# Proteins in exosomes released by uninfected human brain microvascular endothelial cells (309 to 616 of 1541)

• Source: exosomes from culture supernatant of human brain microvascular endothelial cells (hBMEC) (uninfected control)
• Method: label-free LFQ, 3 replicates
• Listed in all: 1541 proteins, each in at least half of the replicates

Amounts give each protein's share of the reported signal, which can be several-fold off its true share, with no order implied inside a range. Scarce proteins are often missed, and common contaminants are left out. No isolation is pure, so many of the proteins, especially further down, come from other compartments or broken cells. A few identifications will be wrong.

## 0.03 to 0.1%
• ACSL4 (Long-chain-fatty-acid--CoA ligase 4) | usual location: mitochondrion and peroxisome
• ACTR1A (Alpha-centractin) | usual location: cytoplasm and cytoskeleton
• ACTR2 (Actin-related protein 2) | usual location: cytoplasm and cytoskeleton
• ADSL (Adenylosuccinate lyase)
• ANGPTL4 (Angiopoietin-related protein 4) | usual location: secreted and extracellular space
• AP2A2 (AP-2 complex subunit alpha-2) | usual location: cell membrane and membrane
• AP2B1 (AP-2 complex subunit beta) | usual location: cell membrane and membrane
• ARCN1 (Coatomer subunit delta) | usual location: cytoplasm and Golgi
• ARF4 (ADP-ribosylation factor 4) | usual location: Golgi and membrane
• ARF6 (ADP-ribosylation factor 6) | usual location: cytoplasm and cytosol
• ARPC3 (Actin-related protein 2/3 complex subunit 3) | usual location: cytoplasm and cytoskeleton
• ARRDC1 (Arrestin domain-containing protein 1) | usual location: cell membrane
• ATIC (Bifunctional purine biosynthesis protein ATIC) | usual location: cytoplasm and cytosol
• ATP1B1 (Sodium/potassium-transporting ATPase subunit beta-1) | usual location: cell membrane and apical cell membrane
• ATP2B4 (Plasma membrane calcium-transporting ATPase 4) | usual location: cell membrane and cell projection
• BROX (BRO1 domain-containing protein BROX) | usual location: nucleus
• BUB3 (Mitotic checkpoint protein BUB3) | usual location: nucleus and chromosome
• CAD (Multifunctional protein CAD) | usual location: cytoplasm and nucleus
• CAPZA1 (F-actin-capping protein subunit alpha-1) | usual location: cytoplasm and cytoskeleton
• CD109 (CD109 antigen) | usual location: cell membrane
• CDC42 (Cell division control protein 42 homolog) | usual location: cell membrane and cytoplasm
• CDCP1 (CUB domain-containing protein 1) | usual location: cell membrane and secreted
• CDK1 (Cyclin-dependent kinase 1) | usual location: nucleus and cytoplasm
• CHMP1B (Charged multivesicular body protein 1b) | usual location: cytoplasm and cytosol
• CHMP5 (Charged multivesicular body protein 5) | usual location: cytoplasm and cytosol
• CLDN1 (Claudin-1) | usual location: cell junction and tight junction
• COL12A1 (Collagen alpha-1(XII) chain) | usual location: secreted and extracellular space
• COL4A1/COL4A5 (Collagen alpha-1(IV) chain) | usual location: secreted and extracellular space
• COPB1 (Coatomer subunit beta) | usual location: cytoplasm and Golgi
• COPB2 (Coatomer subunit beta') | usual location: cytoplasm and cytosol
• COPG1 (Coatomer subunit gamma-1) | usual location: cytoplasm and Golgi
• CPNE3 (Copine-3) | usual location: nucleus and cytoplasm
• CTNNA1 (Catenin alpha-1) | usual location: cytoplasm and cytoskeleton
• CTPS1 (CTP synthase 1) | usual location: cytoplasm and cytosol
• DDX17 (Probable ATP-dependent RNA helicase DDX17) | usual location: nucleus and nucleolus
• DDX21 (Nucleolar RNA helicase 2) | usual location: nucleus and nucleolus
• DHX15 (ATP-dependent RNA helicase DHX15) | usual location: nucleus and nucleolus
• DSTN (Destrin)
• EFTUD2 (116 kDa U5 small nuclear ribonucleoprotein component) | usual location: nucleus
• EIF3B (Eukaryotic translation initiation factor 3 subunit B) | usual location: cytoplasm and stress granule
• EIF3C/EIF3CL (Eukaryotic translation initiation factor 3 subunit C) | usual location: cytoplasm
• EIF3L (Eukaryotic translation initiation factor 3 subunit L) | usual location: cytoplasm
• EIF4A3 (Eukaryotic initiation factor 4A-III) | usual location: nucleus and cytoplasm
• EIF5A/EIF5AL1 (Eukaryotic translation initiation factor 5A-1) | usual location: cytoplasm and nucleus
• EPB41L2 (Band 4.1-like protein 2) | usual location: cytoplasm and cytoskeleton
• G6PD (Glucose-6-phosphate 1-dehydrogenase) | usual location: cytoplasm and cytosol
• GART (Trifunctional purine biosynthetic protein adenosine-3)
• GDF15 (Growth/differentiation factor 15) | usual location: secreted
• GNA11 (Guanine nucleotide-binding protein subunit alpha-11) | usual location: cell membrane and cytoplasm
• GPI (Glucose-6-phosphate isomerase) | usual location: cytoplasm and secreted
• H1-2 (Histone H1.2) | usual location: nucleus and chromosome
• H2BC21/H2BC3/H2BC17/… (Histone H2B type 2-E) | usual location: nucleus and chromosome
• HAPLN1 (Hyaluronan and proteoglycan link protein 1) | usual location: secreted and extracellular space
• HRAS (GTPase HRas) | usual location: cell membrane and Golgi
• HSPH1 (Heat shock protein 105 kDa) | usual location: cytoplasm
• IGSF8 (Immunoglobulin superfamily member 8) | usual location: cell membrane
• ILF3 (Interleukin enhancer-binding factor 3) | usual location: nucleus and nucleolus
• IPO7 (Importin-7) | usual location: cytoplasm and nucleus
• ITGA6 (Integrin alpha-6) | usual location: cell membrane
• JUP (Junction plakoglobin) | usual location: cell junction and adherens junction
• KARS1 (Lysine--tRNA ligase) | usual location: cytoplasm and cytosol
• LARS1 (Leucine--tRNA ligase, cytoplasmic) | usual location: cytoplasm
• LMNA (Prelamin-A/C) | usual location: nucleus and nucleoplasm
• LOXL2 (Lysyl oxidase homolog 2) | usual location: secreted and extracellular space
• LSR (Lipolysis-stimulated lipoprotein receptor) | usual location: cell membrane and cell junction
• LTBP3 (Latent-transforming growth factor beta-binding protein 3) | usual location: secreted and extracellular space
• MARS1 (Methionine--tRNA ligase, cytoplasmic) | usual location: cytoplasm and cytosol
• MCM2 (DNA replication licensing factor MCM2) | usual location: nucleus and chromosome
• MINK1 (Misshapen-like kinase 1) | usual location: cytoplasm and postsynaptic density
• MPZL1 (Myelin protein zero-like protein 1) | usual location: membrane
• MT1X/MT2A/MT1G (Metallothionein-1X)
• NME2/NME2P1 (Nucleoside diphosphate kinase B) | usual location: cytoplasm and cell projection
• NONO (Non-POU domain-containing octamer-binding protein) | usual location: nucleus and nucleolus
• NT5E (5'-nucleotidase) | usual location: cell membrane
• PA2G4 (Proliferation-associated protein 2G4) | usual location: cytoplasm and nucleus
• PABPC1 (Polyadenylate-binding protein 1) | usual location: cytoplasm and stress granule
• PADI2 (Protein-arginine deiminase type-2) | usual location: cytoplasm
• PCBP1 (Poly(rC)-binding protein 1) | usual location: nucleus and cytoplasm
• PGAM1 (Phosphoglycerate mutase 1)
• PLSCR3 (Phospholipid scramblase 3) | usual location: mitochondrion and nucleus
• PRDX6 (Peroxiredoxin-6) | usual location: cytoplasm and lysosome
• PRMT5 (Protein arginine N-methyltransferase 5) | usual location: cytoplasm and nucleus
• PRPF19 (Pre-mRNA-processing factor 19) | usual location: nucleus and nucleoplasm
• PRSS23 (Serine protease 23) | usual location: secreted
• PSMB2 (Proteasome subunit beta type-2) | usual location: cytoplasm and nucleus
• PSMC4 (26S proteasome regulatory subunit 6B) | usual location: cytoplasm and nucleus
• PSMC6 (26S proteasome regulatory subunit 10B) | usual location: cytoplasm and nucleus
• PSMD7 (26S proteasome non-ATPase regulatory subunit 7)
• RAB11B/RAB11A (Ras-related protein Rab-11B) | usual location: recycling endosome membrane and cytoplasmic vesicle
• RAB35 (Ras-related protein Rab-35) | usual location: cell membrane and membrane
• RAB5C (Ras-related protein Rab-5C) | usual location: cell membrane and early endosome membrane
• RAB6A (Ras-related protein Rab-6A) | usual location: Golgi and cytoplasmic vesicle
• RAP2C (Ras-related protein Rap-2c) | usual location: cytoplasm and recycling endosome membrane
• RBBP4 (Histone-binding protein RBBP4) | usual location: nucleus and chromosome
• RP2 (Protein XRP2) | usual location: cell membrane and cell projection
• RPL12 (Large ribosomal subunit protein uL11) | usual location: cytoplasm
• RPL14 (Large ribosomal subunit protein eL14) | usual location: cytoplasm
• RPL19 (Large ribosomal subunit protein eL19) | usual location: cytoplasm
• RPL23 (Large ribosomal subunit protein uL14) | usual location: cytoplasm
• RPL26/RPL26L1 (Large ribosomal subunit protein uL24) | usual location: cytoplasm
• RPL27 (Large ribosomal subunit protein eL27) | usual location: cytoplasm and cytosol
• RPL28 (Large ribosomal subunit protein eL28) | usual location: cytoplasm
• RPL29 (Large ribosomal subunit protein eL29) | usual location: cytoplasm
• RPL32 (Large ribosomal subunit protein eL32) | usual location: cytoplasm
• RPL35 (Large ribosomal subunit protein uL29) | usual location: cytoplasm
• RPS15 (Small ribosomal subunit protein uS19) | usual location: cytoplasm
• RPS20 (Small ribosomal subunit protein uS10) | usual location: cytoplasm
• RPS23 (Small ribosomal subunit protein uS12) | usual location: cytoplasm and cytosol
• RPS7 (Small ribosomal subunit protein eS7) | usual location: cytoplasm and cytoskeleton
• RTCB (RNA-splicing ligase RtcB homolog) | usual location: nucleus and cytoplasm
• RTN4 (Reticulon-4) | usual location: endoplasmic reticulum and cell membrane
• SARS1 (Serine--tRNA ligase, cytoplasmic) | usual location: cytoplasm and nucleus
• SEMA3C (Semaphorin-3C) | usual location: secreted
• SEPTIN2 (Septin-2) | usual location: cytoplasm and cytoskeleton
• SEPTIN7 (Septin-7) | usual location: cytoplasm and chromosome
• SEPTIN9 (Septin-9) | usual location: cytoplasm and cytoskeleton
• SF3B1 (Splicing factor 3B subunit 1) | usual location: nucleus
• SLC2A1 (Solute carrier family 2, facilitated glucose transporter member 1) | usual location: cell membrane and melanosome
• SLC6A6 (Sodium- and chloride-dependent taurine transporter) | usual location: cell membrane
• SND1 (Staphylococcal nuclease domain-containing protein 1) | usual location: cytoplasm and nucleus
• SRPX (Sushi repeat-containing protein SRPX) | usual location: cell surface
• STIP1 (Stress-induced-phosphoprotein 1) | usual location: cytoplasm and nucleus
• STRAP (Serine-threonine kinase receptor-associated protein) | usual location: cytoplasm and nucleus
• SUPT16H (FACT complex subunit SPT16) | usual location: nucleus and chromosome
• TARS1 (Threonine--tRNA ligase 1, cytoplasmic) | usual location: cytoplasm
• TFPI2 (Tissue factor pathway inhibitor 2) | usual location: secreted
• TTN (Titin) | usual location: cytoplasm and nucleus
• TTYH3 (Protein tweety homolog 3) | usual location: cell membrane
• TUBB3 (Tubulin beta-3 chain) | usual location: cytoplasm and cytoskeleton
• VPS28 (Vacuolar protein sorting-associated protein 28 homolog) | usual location: cell membrane and late endosome membrane
• VPS4A (Vacuolar protein sorting-associated protein 4A) | usual location: late endosome membrane and midbody
• XPO1 (Exportin-1) | usual location: cytoplasm and nucleus
• YWHAG (14-3-3 protein gamma) | usual location: cytoplasm and cytosol

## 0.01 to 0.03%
• ABCE1 (ATP-binding cassette sub-family E member 1) | usual location: cytoplasm and mitochondrion
• ADAM9 (Disintegrin and metalloproteinase domain-containing protein 9) | usual location: cell membrane and secreted
• AHCYL1 (S-adenosylhomocysteine hydrolase-like protein 1) | usual location: endoplasmic reticulum and cytoplasm
• AIMP2 (Aminoacyl tRNA synthase complex-interacting multifunctional protein 2) | usual location: cytoplasm and cytosol
• ALDH9A1 (4-trimethylaminobutyraldehyde dehydrogenase) | usual location: cytoplasm and cytosol
• ANO6 (Anoctamin-6) | usual location: cell membrane
• AP1G1 (AP-1 complex subunit gamma-1) | usual location: Golgi and cytoplasmic vesicle
• APOBEC3C (DNA dC->dU-editing enzyme APOBEC-3C) | usual location: nucleus and cytoplasm
• APP (Amyloid-beta precursor protein) | usual location: cell membrane and membrane
• ARF5 (ADP-ribosylation factor 5) | usual location: Golgi and cytoplasm
• ARHGDIA (Rho GDP-dissociation inhibitor 1) | usual location: cytoplasm
• ARPC1B (Actin-related protein 2/3 complex subunit 1B) | usual location: cytoplasm and cytoskeleton
• ARPC2 (Actin-related protein 2/3 complex subunit 2) | usual location: cytoplasm and cytoskeleton
• ARPC4 (Actin-related protein 2/3 complex subunit 4) | usual location: cytoplasm and cytoskeleton
• ATP5F1B (ATP synthase F(1) complex subunit beta, mitochondrial) | usual location: mitochondrion
• BAG2 (BAG family molecular chaperone regulator 2)
• BCAP31 (B-cell receptor-associated protein 31) | usual location: endoplasmic reticulum
• CAND1 (Cullin-associated NEDD8-dissociated protein 1) | usual location: cytoplasm and nucleus
• CAPN1 (Calpain-1 catalytic subunit) | usual location: cytoplasm and cell membrane
• CAPN2 (Calpain-2 catalytic subunit) | usual location: cytoplasm and cell membrane
• CAPZB (F-actin-capping protein subunit beta) | usual location: cytoplasm and cytoskeleton
• CAVIN1 (Caveolae-associated protein 1) | usual location: membrane and caveola
• CD82 (CD82 antigen) | usual location: cell membrane and cytoplasmic vesicle
• CHMP4B (Charged multivesicular body protein 4b) | usual location: cytoplasm and cytosol
• CLIC4 (Chloride intracellular channel protein 4) | usual location: cytoplasm and cytoskeleton
• CLTB (Clathrin light chain B) | usual location: cytoplasmic vesicle membrane and membrane
• COTL1 (Coactosin-like protein) | usual location: cytoplasm and cytoskeleton
• CSNK2A1/CSNK2A3 (Casein kinase II subunit alpha) | usual location: nucleus
• CSNK2B (Casein kinase II subunit beta) | usual location: nucleus
• CTNNB1 (Catenin beta-1) | usual location: cytoplasm and nucleus
• CTNND1 (Catenin delta-1) | usual location: cell junction and adherens junction
• CXADR (Coxsackievirus and adenovirus receptor) | usual location: cell membrane and basolateral cell membrane
• DCBLD2 (Discoidin, CUB and LCCL domain-containing protein 2) | usual location: membrane
• DCTN1 (Dynactin subunit 1) | usual location: cytoplasm and cytoskeleton
• DCTN2 (Dynactin subunit 2) | usual location: cytoplasm and cytoskeleton
• DDX39B (Spliceosome RNA helicase DDX39B) | usual location: nucleus and cytoplasm
• DDX3X/DDX3Y (ATP-dependent RNA helicase DDX3X) | usual location: cell membrane and nucleus
• DDX5 (Probable ATP-dependent RNA helicase DDX5) | usual location: nucleus and nucleolus
• DIP2B (Disco-interacting protein 2 homolog B) | usual location: cell projection and dendrite
• DNAJB6 (DnaJ homolog subfamily B member 6) | usual location: cytoplasm and perinuclear region
• DSG2 (Desmoglein-2) | usual location: cell membrane and cell junction
• DYNC1LI1 (Cytoplasmic dynein 1 light intermediate chain 1) | usual location: cytoplasm and chromosome
• EHD4 (EH domain-containing protein 4) | usual location: early endosome membrane and recycling endosome membrane
• EIF3E (Eukaryotic translation initiation factor 3 subunit E) | usual location: cytoplasm and nucleus
• EIF3F (Eukaryotic translation initiation factor 3 subunit F) | usual location: cytoplasm
• EIF3H (Eukaryotic translation initiation factor 3 subunit H) | usual location: cytoplasm
• EML4 (Echinoderm microtubule-associated protein-like 4) | usual location: cytoplasm and cytoskeleton
• ESAM (Endothelial cell-selective adhesion molecule) | usual location: cell junction and adherens junction
• FAU (Ubiquitin-like FUBI-ribosomal protein eS30 fusion protein) | usual location: cytoplasm and nucleus
• FKBP4 (Peptidyl-prolyl cis-trans isomerase FKBP4) | usual location: cytoplasm and cytosol
• FLOT1 (Flotillin-1) | usual location: cell membrane and endosome
• FLOT2 (Flotillin-2) | usual location: cell membrane and membrane
• FTH1 (Ferritin heavy chain) | usual location: cytoplasm and lysosome
• GCN1 (Stalled ribosome sensor GCN1) | usual location: cytoplasm
• GNA13 (Guanine nucleotide-binding protein subunit alpha-13) | usual location: cell membrane and melanosome
• GNAI1 (Guanine nucleotide-binding protein G(i) subunit alpha-1) | usual location: nucleus and cytoplasm
• GNG10 (Guanine nucleotide-binding protein G(I)/G(S)/G(O) subunit gamma-10) | usual location: cell membrane
• GOLGA7 (Golgin subfamily A member 7) | usual location: Golgi
• GPC1 (Glypican-1) | usual location: cell membrane and endosome
• GPRC5C (G-protein coupled receptor family C group 5 member C) | usual location: cell membrane and cytoplasmic vesicle membrane
• GSN (Gelsolin) | usual location: cytoplasm and cytoskeleton
• H2AX (Histone H2AX) | usual location: nucleus and chromosome
• HGS (Hepatocyte growth factor-regulated tyrosine kinase substrate) | usual location: cytoplasm and early endosome membrane
• HNRNPH1/HNRNPH2 (Heterogeneous nuclear ribonucleoprotein H) | usual location: nucleus and nucleoplasm
• HNRNPK (Heterogeneous nuclear ribonucleoprotein K) | usual location: cytoplasm and nucleus
• HNRNPL (Heterogeneous nuclear ribonucleoprotein L) | usual location: nucleus and nucleoplasm
• HNRNPM (Heterogeneous nuclear ribonucleoprotein M) | usual location: nucleus and nucleolus
• HP1BP3 (Heterochromatin protein 1-binding protein 3) | usual location: nucleus and chromosome
• HSP90B1 (Endoplasmin) | usual location: endoplasmic reticulum and sarcoplasmic reticulum lumen
• HSPA4 (Heat shock 70 kDa protein 4) | usual location: cytoplasm
• HUWE1 (E3 ubiquitin-protein ligase HUWE1) | usual location: cytoplasm and nucleus
• HYOU1 (Hypoxia up-regulated protein 1) | usual location: endoplasmic reticulum
• IGF2R (Cation-independent mannose-6-phosphate receptor) | usual location: Golgi and endosome membrane
• ILF2 (Interleukin enhancer-binding factor 2) | usual location: nucleus and nucleolus
• IMPDH2 (Inosine-5'-monophosphate dehydrogenase 2) | usual location: cytoplasm and nucleus
• IPO5 (Importin-5) | usual location: cytoplasm and nucleus
• ITCH (E3 ubiquitin-protein ligase Itchy homolog) | usual location: cell membrane and cytoplasm
• ITGA2 (Integrin alpha-2) | usual location: membrane
• ITGB4 (Integrin beta-4) | usual location: cell membrane and cell junction
• JAK1 (Tyrosine-protein kinase JAK1) | usual location: endomembrane system
• LAMP1 (Lysosome-associated membrane glycoprotein 1) | usual location: lysosome and endosome membrane
• M6PR (Cation-dependent mannose-6-phosphate receptor) | usual location: lysosome
• MARCKSL1 (MARCKS-related protein) | usual location: cytoplasm and cytoskeleton
• MCM3 (DNA replication licensing factor MCM3) | usual location: nucleus and chromosome
• MCM4 (DNA replication licensing factor MCM4) | usual location: nucleus and chromosome
• MCM5 (DNA replication licensing factor MCM5) | usual location: nucleus and chromosome
• MCM7 (DNA replication licensing factor MCM7) | usual location: nucleus and chromosome
• MVB12A (Multivesicular body subunit 12A) | usual location: cytoplasm and nucleus
• NARS1 (Asparagine--tRNA ligase, cytoplasmic) | usual location: cytoplasm
• NCAPD2 (Condensin complex subunit 1) | usual location: nucleus and cytoplasm
• NCSTN (Nicastrin) | usual location: membrane and cytoplasmic vesicle membrane
• NHERF1 (Na(+)/H(+) exchange regulatory cofactor NHE-RF1) | usual location: cytoplasm and apical cell membrane
• NMT1 (Glycylpeptide N-tetradecanoyltransferase 1) | usual location: cytoplasm and cytosol
• NOP56 (Nucleolar protein 56) | usual location: nucleus and nucleolus
• NPTX1 (Neuronal pentraxin-1) | usual location: secreted and cytoplasmic vesicle
• NSUN2 (RNA cytosine C(5)-methyltransferase NSUN2) | usual location: nucleus and nucleolus
• PACSIN3 (Protein kinase C and casein kinase substrate in neurons protein 3) | usual location: cytoplasm and cell membrane
• PCBP2 (Poly(rC)-binding protein 2) | usual location: nucleus and cytoplasm
• PCNA (Proliferating cell nuclear antigen) | usual location: nucleus
• PFKM (ATP-dependent 6-phosphofructokinase, muscle type) | usual location: cytoplasm
• PGD (6-phosphogluconate dehydrogenase, decarboxylating) | usual location: cytoplasm
• PHGDH (D-3-phosphoglycerate dehydrogenase)
• PLCB4 (1-phosphatidylinositol 4,5-bisphosphate phosphodiesterase beta-4) | usual location: cell membrane
• PLSCR1 (Phospholipid scramblase 1) | usual location: cell membrane and nucleus
• PODXL (Podocalyxin) | usual location: apical cell membrane and cell projection
• PPP2CA (Serine/threonine-protein phosphatase 2A catalytic subunit alpha isoform) | usual location: cytoplasm and nucleus
• PSMA2 (Proteasome subunit alpha type-2) | usual location: cytoplasm and nucleus
• PSMD14 (26S proteasome non-ATPase regulatory subunit 14)
• PSMD8 (26S proteasome non-ATPase regulatory subunit 8)
• PTPRF (Receptor-type tyrosine-protein phosphatase F) | usual location: membrane
• PTTG1IP (Pituitary tumor-transforming gene 1 protein-interacting protein) | usual location: membrane and cytoplasm
• QARS1 (Glutamine--tRNA ligase) | usual location: cytoplasm and cytosol
• QSOX1 (Sulfhydryl oxidase 1) | usual location: Golgi and secreted
• RAB13 (Ras-related protein Rab-13) | usual location: cell membrane and cytoplasmic vesicle membrane
• RAB14 (Ras-related protein Rab-14) | usual location: recycling endosome and early endosome membrane
• RAB1B/RAB1C (Ras-related protein Rab-1B) | usual location: cytoplasm and membrane
• RAB34 (Ras-related protein Rab-34) | usual location: cytoplasm and Golgi
• RAB7A (Ras-related protein Rab-7a) | usual location: cytoplasmic vesicle and phagosome membrane
• RALA (Ras-related protein Ral-A) | usual location: cell membrane and cleavage furrow
• RALB (Ras-related protein Ral-B) | usual location: cell membrane and midbody
• RALY (RNA-binding protein Raly) | usual location: nucleus
• RARS1 (Arginine--tRNA ligase, cytoplasmic) | usual location: cytoplasm and cytosol
• RDX (Radixin) | usual location: cell membrane and cytoplasm
• RHOG (Rho-related GTP-binding protein RhoG) | usual location: cell membrane
• RNH1 (Ribonuclease inhibitor) | usual location: cytoplasm and nucleus
• RPA1 (Replication protein A 70 kDa DNA-binding subunit) | usual location: nucleus and pml body
• RPL10A (Large ribosomal subunit protein uL1) | usual location: cytoplasm
• RPL23A (Large ribosomal subunit protein uL23) | usual location: cytoplasm and nucleus
• RPL31 (Large ribosomal subunit protein eL31) | usual location: cytoplasm
• RPL37A (Large ribosomal subunit protein eL43) | usual location: cytoplasm
• RPLP1 (Large ribosomal subunit protein P1)
• RPS10/RPS10P5 (Small ribosomal subunit protein eS10) | usual location: cytoplasm and nucleus
• RPS12 (Small ribosomal subunit protein eS12) | usual location: cytoplasm and nucleus
• RPS19 (Small ribosomal subunit protein eS19) | usual location: cytoplasm and nucleus
• RPS24 (Small ribosomal subunit protein eS24) | usual location: cytoplasm and nucleus
• RRAS2 (Ras-related protein R-Ras2) | usual location: cell membrane and Golgi
• RRM1 (Ribonucleoside-diphosphate reductase large subunit) | usual location: cytoplasm
• RTN1 (Reticulon-1) | usual location: endoplasmic reticulum and Golgi
• RTN3 (Reticulon-3) | usual location: endoplasmic reticulum and Golgi
• S100A13 (Protein S100-A13) | usual location: cytoplasm and secreted
• S100A16 (Protein S100-A16) | usual location: nucleus and nucleolus
• SCRIB (Protein scribble homolog) | usual location: cell membrane and cell junction
• SERPINE1 (Plasminogen activator inhibitor 1) | usual location: secreted
• SF3A1 (Splicing factor 3A subunit 1) | usual location: nucleus
• SF3A3 (Splicing factor 3A subunit 3) | usual location: nucleus
• SH3BP4 (SH3 domain-binding protein 4) | usual location: membrane and clathrin-coated pit
• SHMT1 (Serine hydroxymethyltransferase, cytosolic) | usual location: cytoplasm
• SLC29A1 (Equilibrative nucleoside transporter 1) | usual location: basolateral cell membrane and apical cell membrane
• SLC38A1 (Sodium-coupled neutral amino acid symporter 1) | usual location: cell membrane
• SLC44A1 (Choline transporter-like protein 1) | usual location: cell membrane and mitochondrion
• SLC4A7 (Sodium bicarbonate cotransporter 3) | usual location: basolateral cell membrane and apical cell membrane
• SMAD3 (Mothers against decapentaplegic homolog 3) | usual location: cytoplasm and nucleus
• SNRNP70 (U1 small nuclear ribonucleoprotein 70 kDa) | usual location: nucleus and nucleoplasm
• SRC (Proto-oncogene tyrosine-protein kinase Src) | usual location: cell membrane and mitochondrion
• SRI (Sorcin) | usual location: cytoplasm and sarcoplasmic reticulum membrane
• ST13/ST13P5 (Hsc70-interacting protein) | usual location: cytoplasm
• STX4 (Syntaxin-4) | usual location: cell membrane and cell projection
• SUB1 (Activated RNA polymerase II transcriptional coactivator p15) | usual location: nucleus
• SYNCRIP (Heterogeneous nuclear ribonucleoprotein Q) | usual location: cytoplasm and microsome
• TFRC (Transferrin receptor protein 1) | usual location: cell membrane and melanosome
• THSD4 (Thrombospondin type-1 domain-containing protein 4) | usual location: secreted and extracellular space
• TINAGL1 (Tubulointerstitial nephritis antigen-like) | usual location: secreted
• TNPO1 (Transportin-1) | usual location: cytoplasm and nucleus
• UBASH3B (Ubiquitin-associated and SH3 domain-containing protein B) | usual location: cytoplasm and nucleus
• UBR4 (E3 ubiquitin-protein ligase UBR4) | usual location: cytoplasm and cytoskeleton
• USP9X (Ubiquitin carboxyl-terminal hydrolase 9X) | usual location: cytoplasm and cytosol
• UTRN (Utrophin) | usual location: postsynaptic cell membrane and cytoplasm
• VAMP3/VAMP2 (Vesicle-associated membrane protein 3) | usual location: early endosome membrane and recycling endosome membrane
• VPS26A (Vacuolar protein sorting-associated protein 26A) | usual location: cytoplasm and endosome membrane
• VPS37B (Vacuolar protein sorting-associated protein 37B) | usual location: late endosome membrane
• VTA1 (Vacuolar protein sorting-associated protein VTA1 homolog) | usual location: cytoplasm and endosome membrane
• WNT5B (Protein Wnt-5b) | usual location: secreted and extracellular space
• YARS1 (Tyrosine--tRNA ligase, cytoplasmic) | usual location: cytoplasm and nucleus
• YWHAH (14-3-3 protein eta)
• YWHAQ (14-3-3 protein theta) | usual location: cytoplasm